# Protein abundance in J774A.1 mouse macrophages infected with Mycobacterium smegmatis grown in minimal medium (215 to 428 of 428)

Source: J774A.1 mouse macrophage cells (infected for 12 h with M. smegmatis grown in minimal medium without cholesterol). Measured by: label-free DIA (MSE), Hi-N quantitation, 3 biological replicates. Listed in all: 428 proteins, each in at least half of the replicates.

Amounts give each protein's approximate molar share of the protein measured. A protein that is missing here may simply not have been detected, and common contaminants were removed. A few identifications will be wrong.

Anxa7: 0.12%; Tars1: 0.12%; Hspa1b/Hspa1a: 0.11%; Trim28: 0.11%; Basp1: 0.11%; Gart: 0.11%; Rpl28: 0.11%; Shmt2: 0.11%; Pcna: 0.11%; Dars1: 0.11%; Psmc3: 0.11%; Mybbp1a: 0.11%; Tln1: 0.11%; Chd8: 0.11%; Aldoa: 0.11%; Fam184a: 0.11%; Metap2: 0.1%; Otub1: 0.1%; Mpeg1: 0.1%; Ptprc: 0.1%; Eif3d: 0.1%; Eno1: 0.1%; Adss2: 0.1%; Snd1: 0.1%.
Calm1/Calm2/Calm3: 0.1%; Rpl22l1: 0.1%; Cul5: 0.1%; Rpn2: 0.1%; Cdk1/Cdk2/Cdk3: 0.1%; Ddx21: 0.1%; Cse1l: 0.099%; Syncrip: 0.099%; Ddx17: 0.099%; Hdlbp: 0.096%; Ppp2ca: 0.095%; Fus: 0.095%; Rps4x: 0.095%; Immt: 0.094%; Fermt3: 0.094%; Ctsb: 0.094%; Lgals1: 0.093%; Psmc6: 0.092%; Hnrnpk: 0.092%; Eif2s2: 0.091%; Sf3b1: 0.09%; Blvra: 0.09%; Glg1: 0.089%; Mcm7: 0.089%.
Psmc4: 0.089%; Nop56: 0.089%; Rps5: 0.088%; Dnajb11: 0.088%; Gm45861: 0.088%; Eftud2: 0.087%; Rps18: 0.087%; Polh: 0.087%; Eif3i: 0.086%; Dnaja1: 0.084%; Tuba1c: 0.084%; Iqgap1: 0.083%; Sec22b: 0.083%; Aco2: 0.083%; Anxa1: 0.082%; Actr1a: 0.082%; Rps16: 0.08%; Ahsa1: 0.079%; Septin2: 0.079%; C1qbp: 0.079%; Ehd1: 0.078%; Mcm3: 0.077%; Bsg: 0.076%; Psmc1: 0.075%.
Mtus2: 0.075%; Pfn1: 0.075%; Pla2g4a: 0.073%; Pafah1b1: 0.072%; Atp2b1: 0.071%; Pklr: 0.071%; Myh8/Myh3: 0.071%; Ywhae: 0.07%; Coro1c: 0.07%; Naa16: 0.069%; Arhgap21: 0.069%; Dync1h1: 0.069%; Amotl2: 0.068%; Sars1: 0.068%; Ppp2r1a: 0.067%; Hnrnpf: 0.066%; Upf1: 0.065%; Sdha: 0.064%; Cap1: 0.064%; Herc2: 0.063%; Cyb5r1: 0.063%; Ipo5: 0.062%; Eif3c: 0.061%; Ywhaq: 0.06%.
Itgb2: 0.06%; Ptpn6: 0.06%; Adgrl2: 0.059%; Tubb2b/Tubb2a: 0.059%; Dnase2b: 0.059%; Aldh2: 0.057%; Cbx3: 0.057%; Copg1: 0.057%; Mrto4: 0.055%; Trio: 0.055%; Iars1: 0.055%; Sptbn4: 0.053%; Rps15a: 0.053%; Ywhag: 0.053%; Akt1: 0.053%; Hspa2: 0.052%; Clcc1: 0.051%; Eif4a2: 0.051%; Tufm: 0.051%; Mthfd1l: 0.051%; Triobp: 0.05%; Ddx1: 0.05%; Nop58: 0.05%; Samm50: 0.05%.
Anxa6: 0.05%; Psmd2: 0.05%; Tpt1: 0.049%; Nsun2: 0.049%; Tnpo1: 0.048%; Por: 0.048%; Atic: 0.047%; Hyou1: 0.047%; Eef1a2: 0.047%; Atf7ip: 0.045%; Dpp8: 0.043%; Atp6v1a: 0.043%; Prpf8: 0.043%; Tomm6: 0.043%; Ep400: 0.043%; Endod1: 0.042%; Rpl10l: 0.042%; Actn1: 0.042%; Ppp2cb: 0.042%; Edrf1: 0.042%; Lactb: 0.042%; Hspa1l: 0.042%; Kiaa1671: 0.04%; Akr1b8/Akr1b7: 0.039%.
Nsd1: 0.038%; Set: 0.038%; Muc2: 0.036%; Actr1b: 0.035%; Pgrmc1: 0.035%; Tet1: 0.035%; Acaa1a: 0.035%; Dnajc2: 0.035%; Oat: 0.034%; Ttc27: 0.033%; Cep63: 0.033%; Rcor3: 0.032%; Ncln: 0.032%; Rin3: 0.031%; Aldh16a1: 0.031%; Comp: 0.031%; Mthfd1: 0.03%; Gja1: 0.03%; Hnrnpr: 0.029%; Fmnl1: 0.029%; Slc25a4: 0.028%; Ruvbl1: 0.028%; Strap: 0.027%; Ndufv1: 0.027%.
Agps: 0.027%; Dicer1: 0.027%; Cyrib: 0.027%; Adrm1: 0.026%; Ceacam18: 0.026%; Tubb1: 0.026%; Aasdh: 0.025%; Bltp3b: 0.025%; Ubr5: 0.024%; Slu7: 0.024%; Fat1: 0.023%; Aimp1: 0.023%; Ezr: 0.023%; Luzp1: 0.022%; Gfpt1: 0.022%; Trap1: 0.021%; Tbl3: 0.021%; Ndufb8: 0.021%; Ank2: 0.02%; Lamc1: 0.02%; Nefl: 0.019%; Srrt: 0.019%; Cep112: 0.019%; Ncf4: 0.018%.
Arpc3: 0.018%; Tubb3: 0.018%; Gcc2: 0.018%; Arhgdia: 0.017%; Gkap1: 0.017%; Ina: 0.017%; Skp1: 0.015%; Hk2: 0.015%; Atp1a3: 0.014%; Clasp1: 0.013%; Casp12: 0.013%; Ptcd3: 0.013%; Wdr46: 0.013%; Abcf1: 0.012%; Kif22: 0.011%; Ckb: 0.011%; Idh3b: 0.01%; Anxa3: 0.0099%; Tubb4a: 0.0086%; Actg2/Acta2/Actc1/…: 0.0083%; Chd2: 0.0073%; Rdx: 0.0038%.